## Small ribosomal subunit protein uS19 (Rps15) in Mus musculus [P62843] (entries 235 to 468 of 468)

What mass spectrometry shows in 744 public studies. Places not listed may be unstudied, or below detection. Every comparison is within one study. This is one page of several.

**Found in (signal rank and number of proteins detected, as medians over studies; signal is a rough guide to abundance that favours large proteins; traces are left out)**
• glomerular endothelial cells | rank 1300 of 4000 (1 study)
• epididymal white adipose tissue | rank 1400 of 4800 (5 studies, 660 to 3500)
• late 1-cell embryo | rank 1500 of 5200 (2 studies)
• blood myeloid cells | rank 1600 of 6000 (1 study)
• midbrain | rank 1500 of 5100 (1 study)
• dentate gyrus granule cell layer | rank 1300 of 3700 (1 study)
• prefrontal cortex | rank 1700 of 6200 (3 studies, 1100 to 1700)
• spinal cord | rank 1200 of 3300 (3 studies, 400 to 2500)
• sublingual gland | rank 1300 of 3900 (1 study)
• mesangial cells | rank 1300 of 3500 (1 study)
• cerebral cortex | rank 1700 of 6300 (11 studies, middle half 1100 to 2400)
• Pfa1 embryonic fibroblasts | rank 940 of 1900 (1 study)
• MII oocytes | rank 1600 of 5200 (3 studies, 1400 to 1900)
• sperm | rank 1400 of 4200 (3 studies, 1100 to 1900)
• morula | rank 880 of 1600 (3 studies, 740 to 970)
• bone marrow neutrophils | rank 1400 of 4200 (1 study)
• striatum | rank 1700 of 5400 (8 studies, middle half 1100 to 2400)
• lung tumor | rank 1600 of 5000 (2 studies, 1200 to 2000)
• late 2-cell embryo | rank 1700 of 5200 (2 studies, 1600 to 1800)
• spleen T cells | rank 1400 of 3300 (1 study)
• full-grown oocytes | rank 1300 of 3200 (2 studies, 1300 to 1400)
• peritoneal mast cells | rank 1600 of 4700 (1 study)
• podocytes | rank 1800 of 5500 (2 studies, 1300 to 2200)
• subcutaneous white adipose tissue | rank 2000 of 6900 (2 studies, 1900 to 2100)
• MIN6 cells | rank 1300 of 3000 (1 study)
• B16 cells | rank 1800 of 5600 (1 study)
• subcutaneous adipose tissue | rank 1900 of 6200 (2 studies, 1400 to 2400)
• cortex | rank 1400 of 3400 (2 studies, 1100 to 1800)
• LLC cells | rank 1800 of 5500 (1 study)
• cortico-hippocampal neurons | rank 1500 of 3800 (1 study)
• cortical cultures (Mus musculus with Human alphaherpesvirus 1) | rank 1600 of 4100 (1 study)
• hippocampal slice culture | rank 1100 of 1800 (1 study)
• tibialis anterior muscle | rank 1100 of 2000 (3 studies, 1000 to 1200)
• hippocampus | rank 1800 of 4800 (28 studies, middle half 1200 to 2600)
• hippocampal neurons | rank 2300 of 7300 (2 studies, 1000 to 3500)
• superior mesenteric artery | rank 1300 of 2400 (1 study)
• splenic CD4+ T cells | rank 1100 of 1700 (1 study)
• muscle | rank 1600 of 3500 (1 study)
• saliva | rank 1400 of 2700 (1 study)
• astrocytes | rank 2200 of 6800 (2 studies, 1400 to 3100)
• brain | rank 1900 of 4700 (36 studies, middle half 1200 to 2800)
• peripheral nerve | rank 1500 of 2900 (1 study)
• bone marrow pro/pre-B cells | rank 1800 of 4200 (1 study)
• motor cortex | rank 1300 of 2100 (1 study)
• liver sinusoidal endothelial cells | rank 2300 of 6500 (1 study)
• kidney glomerulus | rank 2700 of 8800 (1 study)
• medial prefrontal cortex | rank 1500 of 2400 (1 study)
• rectus femoris muscle | rank 1600 of 2700 (1 study)
• alveolar type 2 cells | rank 1900 of 3700 (1 study)
• aortic root | rank 1600 of 2400 (1 study)
• liver endothelial cells | rank 2000 of 4100 (1 study)
• femur | rank 2500 of 6200 (1 study)
• pelvis | rank 2500 of 6100 (1 study)
• MH22a cells | rank 2600 of 6300 (1 study)
• forearm bone | rank 2700 of 6400 (1 study)
• nucleus accumbens | rank 2400 of 5400 (1 study)
• corpus callosum | rank 2400 of 5100 (2 studies, 1800 to 3000)
• glomeruli | rank 3300 of 9700 (1 study)
• lymph node fibroblastic reticular cells | rank 1800 of 2800 (1 study)
• skin fibroblasts | rank 2600 of 5400 (1 study)
• colon epithelium (Mus musculus with Citrobacter rodentium) | rank 2900 of 6300 (1 study)
• cortical thymic epithelial cells | rank 2000 of 2900 (1 study)
• thalamus | rank 3500 of 8800 (1 study)
• N9 microglia | rank 3000 of 6300 (1 study)
• neural retina | rank 3000 of 6200 (2 studies, 1400 to 4500)
• cortical astrocytes | rank 2300 of 3900 (2 studies, 460 to 4200)
• lung neutrophils | rank 2400 of 3800 (1 study)
• NSC-34 cells | rank 3100 of 6300 (1 study)
• calvaria | rank 2900 of 4600 (1 study)
• cortical GFP-negative cells | rank 3200 of 4700 (1 study)
• diaphragm | rank 3700 of 6100 (1 study)
• splenic red pulp macrophages | rank 4300 of 6400 (1 study)

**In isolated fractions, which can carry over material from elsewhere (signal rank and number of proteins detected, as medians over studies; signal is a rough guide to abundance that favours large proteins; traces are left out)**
• iKras PDAC cells, RNA-bound proteins (OOPS interface) | rank 46 of 2200 (1 study)
• Engelbreth-Holm-Swarm sarcoma, extracellular matrix | rank 56 of 1600 (1 study)
• brain microvessels, microvascular fragments | rank 140 of 9100 (1 study)
• cortical neuron soma, soma | rank 140 of 5800 (1 study)
• embryonic stem cells, nucleus | rank 140 of 5400 (2 studies, 44 to 230)
• Matrigel, extracellular matrix | rank 40 of 460 (1 study)
• bone marrow, cytoplasm | rank 180 of 7300 (1 study)
• hepatic stellate cells, cytosol | rank 150 of 3100 (1 study)
• J774 macrophages, light membranes | rank 150 of 3100 (1 study)
• embryonic stem cells, mitotic chromosomes | rank 160 of 3100 (1 study)
• neocortex, polysomes | rank 130 of 2000 (1 study)
• forebrain, ribosome-enriched fraction | rank 58 of 400 (1 study)
• C2C12 cells, cytoplasm | rank 260 of 6900 (1 study)
• GT1-7 cells, light organelle pellet | rank 200 of 3500 (1 study)
• cerebral cortex, cytosol | rank 310 of 8200 (1 study)
• embryonic stem cells, acid-extracted histones | rank 150 of 1200 (1 study)
• neocortex, 80S ribosomes | rank 200 of 2200 (1 study)
• brain, extracellular vesicles | rank 260 of 3700 (1 study)
• hippocampus, cytosol | rank 380 of 7800 (1 study)
• macrophages, ribosomes | rank 170 of 1400 (1 study)
• brain, pericentric heterochromatin | rank 250 of 2800 (1 study)
• prostate dorsolateral lobe, extracellular matrix | rank 160 of 1200 (1 study)
• pancreas, soluble fraction | rank 310 of 4000 (1 study)
• C2C12 cells, nucleus | rank 380 of 5800 (1 study)
• RAW264.7 cells, exosomes | rank 140 of 790 (1 study)
• liver, membranes | rank 310 of 3500 (1 study)
• skeletal muscle, insoluble fraction | rank 220 of 1800 (1 study)
• inferior colliculus, synaptosome-enriched P2 fraction | rank 370 of 4700 (1 study)
• cancer-associated fibroblasts, culture medium | rank 310 of 3400 (1 study)
• primary hepatocytes, culture medium | rank 300 of 2900 (1 study)
• brain, RNA-bound proteins (XRNAX) | rank 150 of 670 (1 study)
• brain, nucleus | rank 330 of 3100 (1 study)
• pluripotent stem cells, chromatin | rank 450 of 5600 (1 study)
• embryonic tissues, ribosomes | rank 150 of 570 (1 study)
• B16-F10 cells, protein aggregates | rank 230 of 1400 (1 study)
• brown adipocytes, mitochondria | rank 360 of 3200 (1 study)
• MIN6 cells, extracellular vesicles | rank 200 of 1100 (1 study)
• embryonic fibroblasts, chromatin gradient fraction 2 | rank 280 of 1900 (1 study)
• frontal cortex, synaptosomes | rank 350 of 3000 (1 study)
• mesothelial cells, cytosol | rank 420 of 4200 (1 study)
• embryonic stem cells, ribosome-associated proteins | rank 180 of 730 (1 study)
• Neuro-2a cells, soluble fraction | rank 240 of 1300 (1 study)
• tail tendon, high salt/SDS extract | rank 230 of 1100 (1 study)
• embryonic stem cells, ribosome pellet | rank 200 of 730 (1 study)
• GT1-7 cells, mitochondria | rank 450 of 3400 (1 study)
• liver, nucleus | rank 400 of 2800 (1 study)
• embryonic stem cells, cytosol | rank 450 of 3300 (1 study)
• hippocampus, synaptosomes | rank 710 of 8100 (1 study)
• stem cells, chromatin | rank 520 of 4300 (1 study)
• hepatic stellate cells, membranes | rank 490 of 3900 (1 study)
• C2C12 myotubes, culture medium | rank 290 of 1200 (1 study)
• cerebral cortex, synaptosomes | rank 750 of 8100 (1 study)
• MC3T3-E1 cells, matrix vesicles | rank 340 of 1600 (1 study)
• bone marrow, membranes | rank 800 of 8500 (1 study)
• small intestinal epithelial cells, cytosol | rank 610 of 4900 (1 study)
• liver, nuclear extract | rank 710 of 6500 (1 study)
• liver, pericentric heterochromatin | rank 410 of 2100 (1 study)
• liver, post-nuclear supernatant | rank 550 of 3800 (1 study)
• embryonic fibroblasts, chromatin gradient fraction 3 | rank 290 of 990 (1 study)
• spleen, integral membranes | rank 460 of 2200 (1 study)
• kidney, nuclear extract | rank 830 of 7200 (1 study)
• pachytene/diplotene/diakinesis spermatocytes, chromatin | rank 470 of 2000 (1 study)
• testis, 80S ribosomes | rank 390 of 1400 (1 study)
• heart left ventricle, soluble fraction | rank 680 of 3800 (1 study)
• embryonic fibroblasts, chromatin gradient fraction 4 | rank 490 of 1900 (1 study)
• T-cell blasts, exosomes | rank 680 of 3100 (1 study)
• cortical neurons, membranes | rank 560 of 2100 (1 study)
• gastrocnemius muscle, soluble fraction | rank 800 of 4300 (1 study)
• mesothelial cells, membranes | rank 970 of 6000 (1 study)
• tail tendon, soluble fraction | rank 650 of 2600 (1 study)
• small intestinal epithelial cells, membranes | rank 1000 of 6400 (1 study)
• retina photoreceptor segments, photoreceptor segments | rank 740 of 3000 (1 study)
• embryonic fibroblasts, membranes | rank 820 of 3700 (1 study)
• MH-S cells, extracellular vesicles | rank 900 of 4300 (1 study)
• gonadal white adipocytes, culture medium | rank 1200 of 6900 (1 study)
• retina outer nuclear layer, outer nuclear layer | rank 810 of 3200 (1 study)
• skeletal muscle, soluble fraction | rank 800 of 3100 (1 study)
• E0771 LM2 cells, plasma membrane | rank 900 of 3300 (1 study)
• T-cell blasts, T-cell immunological synaptosomes | rank 970 of 3300 (1 study)
• brain, synaptoneurosomes | rank 1100 of 4300 (1 study)
• embryonic stem cells, nuclear extract | rank 1100 of 3800 (1 study)
• lung, nuclear extract | rank 1600 of 7400 (1 study)
• bone marrow neutrophils, neutrophil extracellular traps | rank 1300 of 4600 (1 study)
• embryonic stem cells, chromatin | rank 1500 of 5400 (2 studies, 600 to 2400)
• liver, cytoplasm | rank 1700 of 6600 (1 study)
• cerebral cortex, synaptoneurosomes | rank 2400 of 8600 (1 study)

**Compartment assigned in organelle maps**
• ribosome | kidney, liver, tibialis anterior muscle

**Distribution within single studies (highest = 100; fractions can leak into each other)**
• blastocyst 100, morula 34, metaphase II oocytes 12
• left ventricle 100, right ventricle 64, right atrium 32, left atrium 30
• liver 100, kidney 41, brain 26
• thymus 100, spleen 40, lung 17
• blastocyst 100, morula 66, 8-cell embryo 32, MII oocytes 30, down to 4-cell embryo 18
• liver 100, kidney 53, brain 32
• paw skin 100, dorsal root ganglion 91, sciatic nerve 66, dorsal spinal cord 27
• fractions of neural stem cells: cytosol 100, whole 56, nucleus 12
• fractions of 4T1 cells: 2800 g pellet 100, small extracellular vesicles 44, large extracellular vesicles 28, blebbisomes 5, down to motile vesicles 2

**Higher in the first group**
• mouse oocytes and preimplantation embryos; 8-cell embryo vs 4-cell embryo: 1.7× (n=3)
• aorta arch of adult male Ldlr-/- mice; high-fat diet vs normal chow diet: 2.3× (n=5)
• primary B cells from mouse lymph nodes; activated vs naive: 2.5× (n=3)
• CD19+ B cells sorted from lymph nodes of adult C57BL/6 mice; LPS and IL-4 (24 h) vs naive: 1.7× (n=3)
• B cells purified from lymph nodes of adult C57BL/6 mice; anti-CD40 (40 h) vs naive: 1.7× (n=3)
• B cells purified from lymph nodes of adult C57BL/6 mice; anti-CD40 + IL-4 (40 h) vs naive: 2.2× (n=3)
• B cells purified from lymph nodes of adult C57BL/6 mice; anti-IgM (40 h) vs naive: 2× (n=3)
• B cells purified from lymph nodes of adult C57BL/6 mice; anti-IgM + anti-CD40 (40 h) vs naive: 2.3× (n=3); this study has 2 more such comparisons
• blastocysts from C57BL/6J female x PWK/PhJ male mice, cultured in vitro from 8-cell embryos vs full-grown oocytes of C57BL/6J female mice; blastocyst vs full-grown oocyte: 5.2× (n=2)
• single pre-implantation mouse embryos; mTOR inhibitor (2 days) vs normal E4.5: 2.5× (n=5)
• flow-sorted bone marrow neutrophils of adult mice; Candida albicans infection (5 days) vs PBS injection: 1.7× (n=3)
• CD8+ T cells from wild-type mice; CD3/CD28 stimulation for 48 h vs not stimulated, Foxk1 knockout: 2.6× (n=4)
• mouse embryonic stem cells (E14TG2a) differentiated towards epiblast-like cells; 48 h of epiblast-like cell induction vs untreated: 1.5× (n=4)
• heart tissue of mice; heterozygous Chchd10 mutant knock-in vs wild type: 1.4× (n=4)
• heart tissue of adult mice; transverse aortic constriction (7 days) vs sham surgery (7 days): 1.5× (n=4)
• intestinal epithelial cells isolated from the colon of mice; wild-type Citrobacter rodentium infection vs uninfected: 1.3× (n=2)
• mitochondria isolated from liver of adult C3H/HeJ mice; DEN-induced tumor vs saline-treated liver: 1.6× (n=8)
• liver of C57BL/6N-background mice; Apc/Smad4 intestinal cancer cachexia vs wild-type littermates, females: 1.4× (n=2)
• cultured primary mouse mast cells; IL-4 vs untreated: 1.6× (n=4)
• cultured primary mouse mast cells; IgE and IL-4 vs untreated: 1.8× (n=4)
• cultured primary mouse mast cells; IgE and IL-33 vs untreated: 1.9× (n=4)
• cultured primary mouse mast cells; IL-4 and IL-33 vs untreated: 2× (n=4)
• cultured primary mouse mast cells; IgE, IL-4 and IL-33 vs untreated: 2× (n=4)
• oocyte-like cells (mini-oocytes) induced in culture from mouse embryonic stem cells vs fully grown oocytes collected from ovaries of mice; 4F mini-oocytes (day 21) vs in vivo fully grown oocytes: 2.2× (n=3)
• oocyte-like cells (mini-oocytes) induced in culture from mouse embryonic stem cells vs fully grown oocytes collected from ovaries of mice; 8F mini-oocytes (day 21) vs in vivo fully grown oocytes: 2.1× (n=3)
• mouse oocytes and preimplantation embryos; morula vs 8-cell embryo: 1.9× (n=3)
• naive CD4+ T cells purified from spleens of mice; 24 h activation with anti-CD3/CD28 vs resting, young mice: 2.4× (n=3)
• retinas of young adult C57BL/6J mice raised in the dark until P28 then in cyclic light; rd10 retinal degeneration vs wild type: 2.5× (n=6)
• right ventricle of mice; Pkp2 conditional knockout vs control: 1.7× (n=5)
• superior mesenteric artery of 14-week-old mice; smooth muscle-specific LRP1 knockout vs wild type: 2.2× (n=4)

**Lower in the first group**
• secreted proteins in concentrated culture supernatant of mouse 9091 pancreatic cancer cells; trametinib plus nintedanib (3 days) vs untreated: 1.5× (n=3)
• secreted proteins in concentrated culture supernatant of mouse 9091 pancreatic cancer cells; trametinib plus nintedanib (7 days) vs untreated: 2.3× (n=3)
• primary B cells from mouse lymph nodes; MYCi361 vs untreated, both activated: 1.5× (n=3)
• membrane fraction of bone marrow cells from INR leukemic mice cultured ex vivo; methyl beta-cyclodextrin (6 h) vs vehicle: 2.2× (n=3)
• brain of C57BL/6J mice; 4 weeks vs 1 week of age: 1.8× (n=9)
• cultured primary cortical neurons from mouse embryos (DIV7); glutamate (240 min) vs untreated: 1.6× (n=3)
• cultured mouse cells with wild-type ZNG1; Beng50 vs untreated, wild-type cells: 1.8× (n=4)
• mouse embryonic fibroblasts and early iPSC colonies during reprogramming with Yamanaka factors; CYLD-deficient vs wild-type, day 3 of reprogramming: 1.8× (n=3)
• mouse embryonic fibroblasts and early iPSC colonies during reprogramming with Yamanaka factors; CYLD-deficient vs wild-type, day 4 of reprogramming: 2× (n=3)
• neutrophils differentiated from mouse Hoxb8 cells for 4 days vs mouse Hoxb8 cell-derived progenitors, before differentiation; day 4 neutrophils vs day 0 progenitors, control cells: 2.9× (n=3)
• whole lenses of postnatal day 30 C57BL/6J mice vs whole lenses of postnatal day 1 C57BL/6J mice; postnatal day 30 vs postnatal day 1, wild type: 2× (n=3)
• matrix vesicles isolated from extracellular matrix of MC3T3-E1 mouse osteoblast cultures; day 21 vs day 7 of osteogenic differentiation: 2.6× (n=3)
• primary hepatocytes isolated from liver of adult male C57BL/6NTac mice and 2D-cultured vs liver of adult male C57BL/6NTac mice; 24 h 2D culture of primary hepatocytes vs whole liver: 2.6× (n=8)
• YFP-high sorted Purkinje neurons of mice; Mfn2 knockout vs control, at 8 weeks: 2.5× (n=3)
• back skin of mice; old vs young: 1.4× (n=4)

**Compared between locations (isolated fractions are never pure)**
• extracellular vesicles from mouse 4T1 breast cancer cells; MoVes vs small EVs: 25× lower (n=3)
• extracellular vesicles from mouse 4T1 breast cancer cells; MoVes vs large EVs: 20× lower (n=3)
• Mus musculus; dorsal spinal cord vs dorsal root ganglia: 3.3× lower (n=6)
• FACS-sorted cells from mouse embryonic stem cell-derived gastruloids; BFP-positive vs reporter-negative cells: 1.7× higher (n=3)
• FACS-sorted cells from mouse embryonic stem cell-derived gastruloids; GFP-positive vs reporter-negative cells: 1.7× higher (n=3)
• FACS-sorted cells from mouse embryonic stem cell-derived gastruloids; RFP-positive vs reporter-negative cells: 1.6× higher (n=3)
• Mus musculus; kidney vs brain: 1.6× higher (n=2)
• Mus musculus nuclear extract; kidney vs liver, ZT7: 1.7× lower (n=3)
• Mus musculus nuclear extract; kidney vs liver, ZT10: 3.2× lower (n=3)
• heart tissue of mice; left atrium vs left ventricle: 3.4× lower (n=3)
• Mus musculus; liver vs brain: 3.9× higher (n=2)
• Mus musculus; liver vs brain: 3.1× higher (n=2)
• Mus musculus nuclear extract; lung vs liver, ZT7: 3.2× lower (n=3)
• Mus musculus nuclear extract; lung vs liver, ZT10: 2.8× lower (n=3)
• mouse neural stem cells; nucleus vs whole cell input: 4.8× lower (n=4)
• mouse neural stem cells; nucleus vs cytosol: 8.9× lower (n=4)
• heart tissue of mice; right atrium vs right ventricle: 2× lower (n=3)
• Mus musculus T-cell blasts; TIS vs parental cell lysate: 3.3× lower (n=3)
• Mus musculus T-cell blasts; exosomes vs parental cell lysate: 2.2× lower (n=3)
• Mus musculus; thymus vs spleen: 1.9× higher (n=3)

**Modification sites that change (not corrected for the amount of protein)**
• T136 phosphorylation (P62843): hippocampus of adult male C57BL/6N mice; pilocarpine-induced status epilepticus vs mock treatment, both 4 h after, diazepam given to both: 2.1× higher (n=4)